# PF3D7_0817500 Histidine triad nucleotide-binding protein 1 in Plasmodium falciparum

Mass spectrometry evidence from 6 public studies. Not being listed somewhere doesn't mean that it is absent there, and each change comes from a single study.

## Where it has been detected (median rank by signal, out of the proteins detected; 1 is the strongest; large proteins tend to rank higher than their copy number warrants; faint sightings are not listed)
- stage V gametocytes [#150 of 2300 (1 study)]
- gametocytes [#400 of 4300 (1 study)]
- cultured cells [#580 of 3800 (2 studies, 520 to 630)]
- asexual blood stage (Plasmodium falciparum with Homo sapiens) [#980 of 5900 (1 study)]
- cultured cells (Plasmodium falciparum with Homo sapiens) [#1100 of 2500 (1 study)]

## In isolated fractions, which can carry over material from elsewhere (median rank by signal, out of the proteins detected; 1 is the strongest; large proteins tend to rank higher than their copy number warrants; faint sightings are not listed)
- gametocytes, 35-45% sucrose fraction [#510 of 1700 (1 study)]